**Vesicle-fusing ATPase (TCDM_00969), Trypanosoma cruzi**

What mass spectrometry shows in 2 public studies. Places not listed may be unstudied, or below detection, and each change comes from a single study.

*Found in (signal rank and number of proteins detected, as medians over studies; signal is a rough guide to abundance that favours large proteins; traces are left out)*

- cultured cells (Trypanosoma cruzi with Rattus norvegicus) — rank 78 of 3100 (1 study)
- cultured cells — rank 640 of 3400 (2 studies, 240 to 1000)

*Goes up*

- metacyclic trypomastigotes vs epimastigotes [Trypanosoma cruzi Sylvio X10 metacyclic trypomastigotes purified from culture vs Trypanosoma cruzi Sylvio X10 epimastigotes from axenic culture]: 1.3-fold (n=4)
- amastigotes vs epimastigotes [Trypanosoma cruzi Sylvio X10 amastigotes purified from infected H9-C2 cardiomyocyte cultures vs Trypanosoma cruzi Sylvio X10 epimastigotes from axenic culture]: 2.2-fold (n=4)
- cell-derived trypomastigotes vs epimastigotes [Trypanosoma cruzi Sylvio X10 cell culture-derived trypomastigotes from infected H9-C2 cardiomyocyte cultures vs Trypanosoma cruzi Sylvio X10 epimastigotes from axenic culture]: 1.8-fold (n=4)